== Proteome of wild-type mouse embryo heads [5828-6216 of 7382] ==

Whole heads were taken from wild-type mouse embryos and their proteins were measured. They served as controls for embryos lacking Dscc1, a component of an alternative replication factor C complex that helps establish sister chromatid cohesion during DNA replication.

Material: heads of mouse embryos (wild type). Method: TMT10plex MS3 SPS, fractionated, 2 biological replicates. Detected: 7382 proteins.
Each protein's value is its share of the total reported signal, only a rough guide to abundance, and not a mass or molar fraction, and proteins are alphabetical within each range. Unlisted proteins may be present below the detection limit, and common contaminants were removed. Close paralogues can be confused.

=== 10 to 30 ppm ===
Gene	Accession
Aamdc	Q8R0P4
Abca13	Q5SSE9
Abcb6	Q9DC29
Abcd2	Q61285
Abhd4	Q8VD66
Acot1	O55137
Adam22	Q9R1V6
Adat2	Q6P6J0
Adck1	Q9D0L4
Adissp	Q9D1K7
Adss1	P28650
Alkbh6	Q8K2U2
Amer1	Q7TS75
Amfr	Q9R049
Ankrd10	Q99LW0
Anks3	Q9CZK6
Ap4b1	Q9WV76
Apc2	Q9Z1K7
Arhgap42	B2RQE8
Arl15	Q8BGR6
Arl5a	Q80ZU0
Arl5b	Q9D4P0
Armc5	Q5EBP3
Astn2	Q80Z10
Atg101	Q9D8Z6
Atp5mk	Q78IK2
Atpaf2	Q91YY4
Atrnl1	Q6A051
Atxn1l	P0C7T6
B4galnt4	Q766D5
B4galt7	Q8R087
Bbs4	Q8C1Z7
Bbs9	Q811G0
Bcl11b	Q99PV8
Bcl2l13	P59017
Bcl7c	O08664
Bclaf3	A2AG58
Becn1	O88597
Bend3	Q6PAL0
Boc	Q6AZB0
Bola3	Q8CEI1
Braf	P28028
Brsk1	Q5RJI5
Bsn	O88737
Cbln1	Q9R171
Ccdc137	Q8R0K4
Ccnl1	Q52KE7
Cd1d1	P11609
Cd81	P35762
Cdk10	Q3UMM4
Cdk5rap1	Q8BTW8
Cdon	Q32MD9
Cenpi	Q8K1K4
Cenpp	Q9CZ92
Cep135	Q6P5D4
Chgb	P16014
Chst14	Q80V53
Ciao3	Q7TMW6
Cir1	Q9DA19
Ckap2l	Q7TS74
Clgn	P52194
Clp1	Q99LI9
Cluap1	Q8R3P7
Cnnm4	Q69ZF7
Cnot4	Q8BT14
Cntrob	Q8CB62
Coq5	Q9CXI0
Cox19	Q8K0C8
Cpne2	P59108
Crbn	Q8C7D2
Creb5	Q8K1L0
Csnk1e	Q9JMK2
Ctbs	Q8R242
Cygb	Q9CX80
D8Ertd738e	Q8R1F0
Dctn5	Q9QZB9
Dcun1d2	Q8BZJ7
Ddhd2	Q80Y98
Dennd11	Q3UHG7
Dgke	Q9R1C6
Dhrs7	Q9CXR1
Dhx33	Q80VY9
Diaph2	O70566
Diaph3	Q9Z207
Dipk1b	Q99ML4
Dis3l	Q8C0S1
Dmd	P11531
Dnaaf9	Q7TT23
Dolpp1	Q9JMF7
Dpf3	P58269
Draxin	Q6PAL1
Dstyk	Q6XUX1
Echdc2	Q3TLP5
Ecsit	Q9QZH6
Efr3b	Q6ZQ18
Efs	Q64355
Ei24	Q61070
Ell	O08856
Elovl2	Q9JLJ4
Emc7	Q9EP72
Epc2	Q8C0I4
Epha2	Q03145
Erap1	Q9EQH2
Ercc6	F8VPZ5
Exosc1	Q9DAA6
Ext1	P97464
Extl2	Q9ES89
Fahd1	Q8R0F8
Fam120c	Q8C3F2
Fam3a	Q9D8T0
Fan1	Q69ZT1
Fbxo10	Q7TQF2
Fbxo11	Q7TPD1
Fbxw11	Q5SRY7
Fcf1	Q9CTH6
Fem1c	Q8CEF1
Fgd1	P52734
Fhip2b	Q80YR2
Fibp	Q9JI19
Fmn2	Q9JL04
Fndc3b	Q6NWW9
Foxc2	Q61850
Foxred1	Q3TQB2
Frzb	P97401
Fuca1	Q99LJ1
Fut10	Q5F2L2
Fxn	O35943
Gdpgp1	Q3TLS3
Get1	Q8K0D7
Gfer	P56213
Gfod2	Q9CYH5
Gmip	Q6PGG2
Gnb4	P29387
Gng2	P63213
Gnptg	Q6S5C2
Gpbp1	Q6NXH3
Gpn3	Q9D3W4
Gramd1a	Q8VEF1
Gsdmd	Q9D8T2
Gtf2h2	Q9JIB4
Gtpbp3	Q923K4
H2-D1	P01899
Hacl1	Q9QXE0
Hap1	O35668
Hcfc2	Q9D968
Hcls1	P49710
Helz	Q6DFV5
Hoxb6	P09023
Hpgd	Q8VCC1
Hsf1	P38532
Htra2	Q9JIY5
Ift43	Q9DA69
Ift46	Q9DB07
Igfbp4	P47879
Ighmbp2	P40694
Igsf10	Q3V1M1
Inf2	Q0GNC1
Ing2	Q9ESK4
Ing3	Q8VEK6
Inip	Q3TXT3
Ints6l	Q8BND4
Itga2b	Q9QUM0
Itgb1bp1	O35671
Itpr2	Q9Z329
Jmjd6	Q9ERI5
Kiaa0513	Q8R0A7
Klhl13	Q80TF4
Klhl7	Q8BUL5
L3mbtl3	Q8BLB7
Lama2	Q60675
Ldlrap1	Q8C142
Lgals7	O54974
Lhfpl2	Q8BGA2
Lin28b	Q45KJ6
Lin7a	Q8JZS0
Lipt2	Q9D009
Lmo4	P61969
Lrch4	Q921G6
Lrp8	Q924X6
Lrrcc1	Q69ZB0
Lsamp	Q8BLK3
Lsm12	Q9D0R8
Lyn	P25911
Lysmd1	Q9D0E3
Lyst	P97412
Magee1	Q6PCZ4
Man1a1	P45700
Mast1	Q9R1L5
Med26	Q7TN02
Med27	Q9DB40
Megf6	Q80V70
Meis1	Q60954
Mex3d	Q3UE17
Mgat1	P27808
Mmaa	Q8C7H1
Mms22l	B1AUR6
Mras	O08989
Mrgbp	Q9DAT2
Mrpl38	Q8K2M0
Mrpl52	Q9D0Y8
Mterf2	Q8BKY8
Mtmr4	Q91XS1
Mtmr7	Q9Z2C9
Mvb12a	Q78HU3
Myo15a	Q9QZZ4
Myo1d	Q5SYD0
Nars2	Q8BGV0
Nckipsd	Q9ESJ4
Ncoa6	Q9JL19
Ndufa11	Q9D8B4
Ndufaf3	Q9JKL4
Ndufaf4	Q9D1H6
Negr1	Q80Z24
Nexn	Q7TPW1
Nhp2	Q9CRB2
Nhsl2	B1AXH1
Niban1	Q3UW53
Noc4l	Q8BHY2
Npat	Q8BMA5
Nr2c1	Q505F1
Nsg1	Q62092
Ntm	Q99PJ0
Nudt10	P0C027
Nudt19	P11930
Ofd1	Q80Z25
Otud6b	Q8K2H2
Pacsin3	Q99JB8
Pafah2	Q8VDG7
Pak5	Q8C015
Pam	P97467
Pam16	Q9CQV1
Pcmtd1	P59913
Pdcd2l	Q8C5N5
Pdpn	Q62011
Pex1	Q5BL07
Pfkfb2	P70265
Pggt1b	Q8BUY9
Phkg2	Q9DB30
Pigx	Q99LV7
Pinx1	Q9CZX5
Pip4p2	Q9CZX7
Pithd1	Q8BWR2
Pkp4	Q68FH0
Plekhg5	Q66T02
Plekhm1	Q7TSI1
Plxdc2	Q9DC11
Plxnc1	Q9QZC2
Pmm1	O35621
Poglut3	G5E897
Polr2h	Q923G2
Polr2i	P60898
Polr2m	Q6P6I6
Polr3h	Q9D2C6
Polrmt	Q8BKF1
Pomgnt2	Q8BW41
Ppif	Q99KR7
Ppp1r12b	Q8BG95
Ppp1r1c	Q8BKK4
Ppp1r37	Q8BKR5
Prnp	P04925
Prr3	Q811B5
Psen1	P49769
Psmd10	Q9Z2X2
Ptgr3	Q8BGC4
Ptpn14	Q62130
Rab3il1	Q8VDV3
Rab6b	P61294
Rabac1	Q9Z0S9
Rabggtb	P53612
Rad51	Q08297
Raet1e	Q9CZQ6
Ralgapa2	A3KGS3
Rc3h2	P0C090
Rell1	Q8K2J7
Rest	Q8VIG1
Rgs10	Q9CQE5
Rhoc	Q62159
Rhoj	Q9ER71
Rhoq	Q8R527
Rigi	Q6Q899
Rims2	Q9EQZ7
Rnf121	Q8R1Z9
Robo3	Q9Z2I4
Rps19bp1	Q8C6B9
Rps27	Q6ZWU9
Rps6kb2	Q9Z1M4
Rspry1	Q8BVR6
Rttn	Q8R4Y8
Rufy2	Q8R4C2
Rxra	P28700
Samd4a	Q8CBY1
Sanbr	Q68FF0
Sass6	Q80UK7
Satb2	Q8VI24
Sbk1	Q8QZX0
Scap	Q6GQT6
Scara3	Q8C850
Sdhaf2	Q8C6I2
Sdhaf4	Q8BTE0
Sec14l2	Q99J08
Senp8	Q9D2Z4
Serpina1e	Q00898
Setx	A2AKX3
Sfxn2	Q925N2
Sfxn5	Q925N0
Sgpp1	Q9JI99
Sh2b1	Q91ZM2
Sh3rf1	Q69ZI1
Sipa1l2	Q80TE4
Slc20a2	Q80UP8
Slc23a2	Q9EPR4
Slc25a15	Q9WVD5
Slc30a6	Q8BJM5
Slc33a1	Q99J27
Slc35b1	P97858
Slc35b2	Q91ZN5
Slc38a1	Q8K2P7
Slc43a2	Q8CGA3
Slc4a10	Q5DTL9
Slc8a2	Q8K596
Smoc1	Q8BLY1
Snrpf	P62307
Snta1	Q61234
Snx16	Q8C080
Snx7	Q9CY18
Sp1	O89090
Sp4	Q62445
Spc24	Q9D083
Spg11	Q3UHA3
Sphk2	Q9JIA7
Spryd7	Q3TFQ1
Srd5a3	Q9WUP4
Stard7	Q8R1R3
Taf9	Q8VI33
Tbc1d22a	Q8R5A6
Tbr1	Q64336
Tdp2	Q9JJX7
Terf1	P70371
Tet3	Q8BG87
Tfb1m	Q8JZM0
Tgfb1i1	Q62219
Thnsl2	Q80W22
Timm9	Q9WV98
Tle4	Q62441
Tle5	P63002
Tmed3	Q78IS1
Tmem11	Q8BK08
Tmem147	Q9CQG6
Tmem14c	Q9CQN6
Tmem164	Q6PHN7
Tmem168	Q91VX9
Tmem87b	Q8BKU8
Tnni1	Q9WUZ5
Tomm5	B1AXP6
Tpgs1	Q99MS8
Tradd	Q3U0V2
Traf3	Q60803
Trappc10	Q3TLI0
Tsen2	Q6P7W5
Tspan14	Q8QZY6
Tspan15	F7BWT7
Tspyl4	Q8VD63
Ttf1	Q62187
Tube1	Q9D6T1
Tyro3	P55144
Ube2a	Q9Z255
Ube2g2	P60605
Ube3b	Q9ES34
Uck1	P52623
Uck2	Q99PM9
Ugcg	O88693
Ulk1	O70405
Usp16	Q99LG0
Usp30	Q3UN04
Uvssa	Q9D479
Vamp8	O70404
Wdr90	Q6ZPG2
Wdtc1	Q80ZK9
Wipi1	Q8R3E3
Xpc	P51612
Zc3h12c	Q5DTV4
Zcchc24	B2RVL6
Zfand1	Q8BFR6
Zfand3	Q497H0
Zfyve27	Q3TXX3
Znf260	Q62513
Znf330	Q922H9
Znf385a	Q8VD12
Znf579	Q80VM4